Title: Drosophila melanogaster CG10977 – Uncharacterized protein, isoform F

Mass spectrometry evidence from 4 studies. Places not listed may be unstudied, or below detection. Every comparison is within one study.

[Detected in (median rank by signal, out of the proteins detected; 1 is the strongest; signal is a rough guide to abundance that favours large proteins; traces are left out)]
* prepupa; #1100 of 6900 (1 study)
* larva; #1000 of 5100 (2 studies, 610 to 1500)

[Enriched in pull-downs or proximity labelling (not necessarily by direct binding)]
* anti-BRP immunoprecipitation vs IgG control, in immunoprecipitates from synaptosome preparations of adult Drosophila melanogaster heads: 14× (n=4)
* dSTING-MiniTurbo pull-down vs EGFP control, in streptavidin pull-downs of biotinylated proteins from Drosophila S2 cells: 4.3× (n=6)